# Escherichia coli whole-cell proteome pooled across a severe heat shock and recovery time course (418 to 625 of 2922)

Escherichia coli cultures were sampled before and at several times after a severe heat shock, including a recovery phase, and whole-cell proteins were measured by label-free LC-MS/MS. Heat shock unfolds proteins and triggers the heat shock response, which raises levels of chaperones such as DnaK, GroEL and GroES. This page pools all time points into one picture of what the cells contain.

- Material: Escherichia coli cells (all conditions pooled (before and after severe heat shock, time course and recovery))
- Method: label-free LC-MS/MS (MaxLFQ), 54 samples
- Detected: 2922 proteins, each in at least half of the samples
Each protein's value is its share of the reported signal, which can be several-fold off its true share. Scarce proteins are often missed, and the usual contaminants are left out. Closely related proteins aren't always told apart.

| rank | gene name | description | abundance (%) | found in |
| --- | --- | --- | --- | --- |
| 418 | rbfA | 30S ribosome-binding factor | 0.051 | 54/54 |
| 419 | fbp | Fructose-1,6-bisphosphatase class 1 | 0.051 | 54/54 |
| 420 | hybC | Hydrogenase-2 large chain | 0.051 | 54/54 |
| 421 | cspD | Cold shock-like protein CspD | 0.051 | 54/54 |
| 422 | proX | Glycine betaine/proline betaine-binding periplasmic protein | 0.05 | 54/54 |
| 423 | gcvH | Glycine cleavage system H protein | 0.05 | 54/54 |
| 424 | yfgM | Ancillary SecYEG translocon subunit | 0.05 | 54/54 |
| 425 | malM | Maltose operon periplasmic protein | 0.05 | 54/54 |
| 426 | asmA | Protein AsmA | 0.05 | 54/54 |
| 427 | galK | Galactokinase | 0.05 | 54/54 |
| 428 | maeB | NADP-dependent malic enzyme | 0.05 | 54/54 |
| 429 | yggX | Probable Fe(2+)-trafficking protein | 0.05 | 54/54 |
| 430 | phoP | Transcriptional regulatory protein PhoP | 0.05 | 54/54 |
| 431 | yjeJ | Uncharacterized protein YjeJ | 0.05 | 54/54 |
| 432 | mrp | Iron-sulfur cluster carrier protein | 0.05 | 54/54 |
| 433 | rimP | Ribosome maturation factor RimP | 0.049 | 54/54 |
| 434 | hinT | Purine nucleoside phosphoramidase | 0.049 | 54/54 |
| 435 | engB | Probable GTP-binding protein EngB | 0.049 | 54/54 |
| 436 | sdaC | Serine transporter SdaC | 0.049 | 54/54 |
| 437 | hdhA | 7alpha-hydroxysteroid dehydrogenase | 0.049 | 54/54 |
| 438 | gpmI | 2,3-bisphosphoglycerate-independent phosphoglycerate mutase | 0.048 | 54/54 |
| 439 | yhdP | Intermembrane phospholipid transporter YhdP | 0.048 | 54/54 |
| 440 | clpA | ATP-dependent Clp protease ATP-binding subunit ClpA | 0.047 | 54/54 |
| 441 | dcrB | Inner membrane lipoprotein DcrB | 0.047 | 54/54 |
| 442 | pyrC | Dihydroorotase | 0.047 | 54/54 |
| 443 | uxuA | Mannonate dehydratase | 0.047 | 54/54 |
| 444 | ybjP | Uncharacterized lipoprotein YbjP | 0.047 | 54/54 |
| 445 | wzzB | Chain length determinant protein | 0.047 | 54/54 |
| 446 | secA | Protein translocase subunit SecA | 0.047 | 54/54 |
| 447 | hflK | Modulator of FtsH protease HflK | 0.047 | 54/54 |
| 448 | def | Peptide deformylase | 0.047 | 54/54 |
| 449 | fucI | L-fucose isomerase | 0.047 | 54/54 |
| 450 | ispA | Farnesyl diphosphate synthase | 0.047 | 54/54 |
| 451 | rdgC | Recombination-associated protein RdgC | 0.047 | 54/54 |
| 452 | nuoA | NADH-quinone oxidoreductase subunit A | 0.046 | 54/54 |
| 453 | hisS | Histidine--tRNA ligase | 0.046 | 54/54 |
| 454 | gyrB | DNA gyrase subunit B | 0.046 | 54/54 |
| 455 | nadE | NH(3)-dependent NAD(+) synthetase | 0.046 | 54/54 |
| 456 | acrA | Multidrug efflux pump subunit AcrA | 0.046 | 54/54 |
| 457 | ycfP | UPF0227 protein YcfP | 0.046 | 54/54 |
| 458 | nfsB | Oxygen-insensitive NAD(P)H nitroreductase | 0.046 | 54/54 |
| 459 | fdhE | Protein FdhE | 0.045 | 54/54 |
| 460 | ffh | Signal recognition particle protein | 0.045 | 54/54 |
| 461 | ribB | 3,4-dihydroxy-2-butanone 4-phosphate synthase | 0.045 | 54/54 |
| 462 | glf | UDP-galactopyranose mutase | 0.045 | 54/54 |
| 463 | add | Adenosine deaminase | 0.045 | 54/54 |
| 464 | pfkA | ATP-dependent 6-phosphofructokinase isozyme 1 | 0.045 | 54/54 |
| 465 | ubiE | Ubiquinone/menaquinone biosynthesis C-methyltransferase UbiE | 0.044 | 54/54 |
| 466 | prc | Tail-specific protease | 0.044 | 54/54 |
| 467 | yaeH | UPF0325 protein YaeH | 0.044 | 54/54 |
| 468 | yeaD | Putative glucose-6-phosphate 1-epimerase | 0.044 | 54/54 |
| 469 | kbl | 2-amino-3-ketobutyrate coenzyme A ligase | 0.044 | 54/54 |
| 470 | ilvC | Ketol-acid reductoisomerase (NADP(+)) | 0.044 | 54/54 |
| 471 | hldE | Bifunctional protein HldE | 0.044 | 54/54 |
| 472 | ompC | Outer membrane porin C | 0.044 | 54/54 |
| 473 | secD | Protein translocase subunit SecD | 0.044 | 54/54 |
| 474 | acnA | Aconitate hydratase A | 0.044 | 54/54 |
| 475 | erpA | Iron-sulfur cluster insertion protein ErpA | 0.044 | 54/54 |
| 476 | maoP | Macrodomain Ori protein | 0.044 | 54/54 |
| 477 | degP | Periplasmic serine endoprotease DegP | 0.044 | 54/54 |
| 478 | yccU | Uncharacterized protein YccU | 0.044 | 54/54 |
| 479 | pheA | Bifunctional chorismate mutase/prephenate dehydratase | 0.044 | 54/54 |
| 480 | lepA | Elongation factor 4 | 0.043 | 54/54 |
| 481 | mdoG | Glucans biosynthesis protein G | 0.043 | 54/54 |
| 482 | yacG | DNA gyrase inhibitor YacG | 0.043 | 54/54 |
| 483 | fdx | 2Fe-2S ferredoxin | 0.043 | 54/54 |
| 484 | cadA | Inducible lysine decarboxylase | 0.043 | 54/54 |
| 485 | yejL | UPF0352 protein YejL | 0.043 | 54/54 |
| 486 | rnb | Exoribonuclease 2 | 0.043 | 54/54 |
| 487 | prfC | Peptide chain release factor RF3 | 0.043 | 54/54 |
| 488 | map | Methionine aminopeptidase | 0.043 | 54/54 |
| 489 | rnr | Ribonuclease R | 0.043 | 54/54 |
| 490 | ptrB | Protease 2 | 0.043 | 54/54 |
| 491 | rhlB | ATP-dependent RNA helicase RhlB | 0.043 | 54/54 |
| 492 | ydgH | Protein YdgH | 0.043 | 54/54 |
| 493 | accB | Biotin carboxyl carrier protein of acetyl-CoA carboxylase | 0.043 | 54/54 |
| 494 | fumB | Fumarate hydratase class I, anaerobic | 0.043 | 54/54 |
| 495 | pdxB | Erythronate-4-phosphate dehydrogenase | 0.043 | 54/54 |
| 496 | manA | Mannose-6-phosphate isomerase | 0.042 | 54/54 |
| 497 | yahK | Aldehyde reductase YahK | 0.042 | 54/54 |
| 498 | atpB | ATP synthase subunit a | 0.042 | 54/54 |
| 499 | bamC | Outer membrane protein assembly factor BamC | 0.042 | 54/54 |
| 500 | nrdB | Ribonucleoside-diphosphate reductase 1 subunit beta | 0.042 | 54/54 |
| 501 | ydgA | Protein YdgA | 0.042 | 54/54 |
| 502 | xseB | Exodeoxyribonuclease 7 small subunit | 0.042 | 54/54 |
| 503 | yjeI | Uncharacterized protein YjeI | 0.042 | 54/54 |
| 504 | panC | Pantothenate synthetase | 0.042 | 54/54 |
| 505 | lrp | Leucine-responsive regulatory protein | 0.042 | 54/54 |
| 506 | slp | Outer membrane protein Slp | 0.042 | 54/54 |
| 507 | sohB | Probable protease SohB | 0.042 | 54/54 |
| 508 | ilvB | Acetolactate synthase isozyme 1 large subunit | 0.042 | 54/54 |
| 509 | serA | D-3-phosphoglycerate dehydrogenase | 0.042 | 54/54 |
| 510 | ygeX | Diaminopropionate ammonia-lyase | 0.042 | 54/54 |
| 511 | tdcC | Threonine/serine transporter TdcC | 0.041 | 54/54 |
| 512 | tdcF | Putative reactive intermediate deaminase TdcF | 0.041 | 54/54 |
| 513 | cmk | Cytidylate kinase | 0.041 | 54/54 |
| 514 | glnB | Nitrogen regulatory protein P-II 1 | 0.041 | 54/54 |
| 515 | yihD | Protein YihD | 0.041 | 54/54 |
| 516 | proA | Gamma-glutamyl phosphate reductase | 0.041 | 54/54 |
| 517 | rcsB | Transcriptional regulatory protein RcsB | 0.041 | 54/54 |
| 518 | fmt | Methionyl-tRNA formyltransferase | 0.041 | 54/54 |
| 519 | rclA | Probable pyridine nucleotide-disulfide oxidoreductase RclA | 0.041 | 54/54 |
| 520 | ompR | DNA-binding dual transcriptional regulator OmpR | 0.041 | 54/54 |
| 521 | trpS | Tryptophan--tRNA ligase | 0.041 | 54/54 |
| 522 | gabT | 4-aminobutyrate aminotransferase GabT | 0.041 | 54/54 |
| 523 | atpC | ATP synthase epsilon chain | 0.041 | 54/54 |
| 524 | hemX | Protein HemX | 0.041 | 54/54 |
| 525 | dsbC | Thiol:disulfide interchange protein DsbC | 0.041 | 54/54 |
| 526 | ygcE | Uncharacterized sugar kinase YgcE | 0.04 | 54/54 |
| 527 | rnc | Ribonuclease 3 | 0.04 | 54/54 |
| 528 | crfC | Clamp-binding protein CrfC | 0.04 | 51/54 |
| 529 | miaB | tRNA-2-methylthio-N(6)-dimethylallyladenosine synthase | 0.04 | 54/54 |
| 530 | frmA | S-(hydroxymethyl)glutathione dehydrogenase | 0.04 | 54/54 |
| 531 | proC | Pyrroline-5-carboxylate reductase | 0.04 | 54/54 |
| 532 | cydA | Cytochrome bd-I ubiquinol oxidase subunit 1 | 0.039 | 54/54 |
| 533 | ucpA | Oxidoreductase UcpA | 0.039 | 54/54 |
| 534 | srlD | Sorbitol-6-phosphate 2-dehydrogenase | 0.039 | 54/54 |
| 535 | ligA | DNA ligase | 0.039 | 54/54 |
| 536 | lldD | L-lactate dehydrogenase | 0.039 | 54/54 |
| 537 | ybeZ | PhoH-like protein | 0.039 | 54/54 |
| 538 | prmB | Ribosomal protein uL3 glutamine methyltransferase | 0.039 | 54/54 |
| 539 | ftsY | Signal recognition particle receptor FtsY | 0.039 | 54/54 |
| 540 | hscA | Chaperone protein HscA | 0.039 | 54/54 |
| 541 | rlmB | 23S rRNA (guanosine-2'-O-)-methyltransferase RlmB | 0.039 | 54/54 |
| 542 | artI | Putative ABC transporter arginine-binding protein 2 | 0.039 | 54/54 |
| 543 | otsA | Trehalose-6-phosphate synthase | 0.039 | 54/54 |
| 544 | acuI | Probable acrylyl-CoA reductase AcuI | 0.039 | 54/54 |
| 545 | hflC | Modulator of FtsH protease HflC | 0.039 | 54/54 |
| 546 | tatA | Sec-independent protein translocase protein TatA | 0.039 | 54/54 |
| 547 | dcuA | C4-dicarboxylate transporter DcuA | 0.038 | 54/54 |
| 548 | manZ | PTS system mannose-specific EIID component | 0.038 | 54/54 |
| 549 | yfgD | Uncharacterized protein YfgD | 0.038 | 54/54 |
| 550 | ybgI | GTP cyclohydrolase 1 type 2 homolog | 0.038 | 54/54 |
| 551 | ppc | Phosphoenolpyruvate carboxylase | 0.038 | 54/54 |
| 552 | gshA | Glutamate--cysteine ligase | 0.038 | 54/54 |
| 553 | rluB | Ribosomal large subunit pseudouridine synthase B | 0.038 | 54/54 |
| 554 | sdaB | L-serine dehydratase 2 | 0.038 | 54/54 |
| 555 | deoA | Thymidine phosphorylase | 0.037 | 54/54 |
| 556 | rlhA | 23S rRNA 5-hydroxycytidine C2501 synthase | 0.037 | 54/54 |
| 557 | rfbB | dTDP-glucose 4,6-dehydratase 1 | 0.037 | 54/54 |
| 558 | rimO | Ribosomal protein uS12 methylthiotransferase RimO | 0.037 | 54/54 |
| 559 | murA | UDP-N-acetylglucosamine 1-carboxyvinyltransferase | 0.037 | 54/54 |
| 560 | ribC | Riboflavin synthase | 0.037 | 54/54 |
| 561 | polB | DNA polymerase II | 0.037 | 53/54 |
| 562 | dppA | Dipeptide-binding protein | 0.037 | 54/54 |
| 563 | ispG | 4-hydroxy-3-methylbut-2-en-1-yl diphosphate synthase (flavodoxin) | 0.037 | 54/54 |
| 564 | rcsF | Outer membrane lipoprotein RcsF | 0.037 | 54/54 |
| 565 | btuE | Thioredoxin/glutathione peroxidase BtuE | 0.037 | 54/54 |
| 566 | tcyJ | L-cystine-binding protein TcyJ | 0.037 | 54/54 |
| 567 | nuoE | NADH-quinone oxidoreductase subunit E | 0.037 | 54/54 |
| 568 | topA | DNA topoisomerase 1 | 0.037 | 54/54 |
| 569 | rapA | RNA polymerase-associated protein RapA | 0.037 | 54/54 |
| 570 | ycdY | Chaperone protein YcdY | 0.037 | 54/54 |
| 571 | lolA | Outer-membrane lipoprotein carrier protein | 0.036 | 54/54 |
| 572 | iscA | Iron-binding protein IscA | 0.036 | 54/54 |
| 573 | acrB | Multidrug efflux pump subunit AcrB | 0.036 | 54/54 |
| 574 | trmB | tRNA (guanine-N(7)-)-methyltransferase | 0.036 | 54/54 |
| 575 | glpQ | Glycerophosphodiester phosphodiesterase, periplasmic | 0.036 | 54/54 |
| 576 | damX | Cell division protein DamX | 0.036 | 54/54 |
| 577 | yceD | Large ribosomal RNA subunit accumulation protein YceD | 0.036 | 54/54 |
| 578 | rlmG | Ribosomal RNA large subunit methyltransferase G | 0.036 | 54/54 |
| 579 | ygjR | Uncharacterized oxidoreductase YgjR | 0.036 | 54/54 |
| 580 | ivy | Inhibitor of vertebrate lysozyme | 0.036 | 54/54 |
| 581 | hsdR | Type I restriction enzyme EcoKI endonuclease subunit | 0.036 | 54/54 |
| 582 | menB | 1,4-dihydroxy-2-naphthoyl-CoA synthase | 0.036 | 54/54 |
| 583 | rcsC | Sensor histidine kinase RcsC | 0.036 | 54/54 |
| 584 | pepT | Peptidase T | 0.036 | 54/54 |
| 585 | yeeN | Probable transcriptional regulatory protein YeeN | 0.036 | 54/54 |
| 586 | folE | GTP cyclohydrolase 1 | 0.036 | 54/54 |
| 587 | cyoA | Cytochrome bo(3) ubiquinol oxidase subunit 2 | 0.035 | 54/54 |
| 588 | ycbB | Probable L,D-transpeptidase YcbB | 0.035 | 54/54 |
| 589 | ppnN | Pyrimidine/purine nucleotide 5'-monophosphate nucleosidase | 0.035 | 54/54 |
| 590 | iscX | Protein IscX | 0.035 | 54/54 |
| 591 | ybgS | Uncharacterized protein YbgS | 0.035 | 54/54 |
| 592 | wbbI | Beta-1,6-galactofuranosyltransferase WbbI | 0.035 | 54/54 |
| 593 | ydhQ | Protein YdhQ | 0.035 | 54/54 |
| 594 | oppF | Oligopeptide transport ATP-binding protein OppF | 0.035 | 54/54 |
| 595 | yeiR | Zinc chaperone YeiR | 0.035 | 54/54 |
| 596 | dld | Quinone-dependent D-lactate dehydrogenase | 0.035 | 54/54 |
| 597 | glcB | Malate synthase G | 0.035 | 54/54 |
| 598 | ompX | Outer membrane protein X | 0.035 | 54/54 |
| 599 | bcp | Peroxiredoxin Bcp | 0.035 | 54/54 |
| 600 | rfbD | dTDP-4-dehydrorhamnose reductase | 0.035 | 54/54 |
| 601 | rfbA | Glucose-1-phosphate thymidylyltransferase 1 | 0.035 | 54/54 |
| 602 | moeA | Molybdopterin molybdenumtransferase | 0.035 | 54/54 |
| 603 | uspE | Universal stress protein E | 0.035 | 54/54 |
| 604 | yfiF | Uncharacterized tRNA/rRNA methyltransferase YfiF | 0.034 | 54/54 |
| 605 | gpsA | Glycerol-3-phosphate dehydrogenase [NAD(P)+] | 0.034 | 54/54 |
| 606 | asnB | Asparagine synthetase B [glutamine-hydrolyzing] | 0.034 | 54/54 |
| 607 | yeaG | Serine/threonine kinase YeaG | 0.034 | 54/54 |
| 608 | slyB | Outer membrane lipoprotein SlyB | 0.034 | 54/54 |
| 609 | seqA | Negative modulator of initiation of replication | 0.034 | 54/54 |
| 610 | aldB | Aldehyde dehydrogenase B | 0.034 | 54/54 |
| 611 | rsfS | Ribosomal silencing factor RsfS | 0.034 | 54/54 |
| 612 | fliC | Flagellin | 0.034 | 54/54 |
| 613 | yiiS | UPF0381 protein YiiS | 0.034 | 54/54 |
| 614 | yjgR | Uncharacterized protein YjgR | 0.034 | 54/54 |
| 615 | yiaF | Uncharacterized protein YiaF | 0.034 | 54/54 |
| 616 | obgE | GTPase ObgE/CgtA | 0.034 | 54/54 |
| 617 | rraA | Regulator of ribonuclease activity A | 0.034 | 54/54 |
| 618 | tktB | Transketolase 2 | 0.034 | 54/54 |
| 619 | galE | UDP-glucose 4-epimerase | 0.034 | 54/54 |
| 620 | minE | Cell division topological specificity factor | 0.034 | 54/54 |
| 621 | pepQ | Xaa-Pro dipeptidase | 0.033 | 54/54 |
| 622 | pepP | Xaa-Pro aminopeptidase | 0.033 | 54/54 |
| 623 | ybiS | Probable L,D-transpeptidase YbiS | 0.033 | 54/54 |
| 624 | dkgA | Methylglyoxal reductase DkgA | 0.033 | 54/54 |
| 625 | oppD | Oligopeptide transport ATP-binding protein OppD | 0.033 | 54/54 |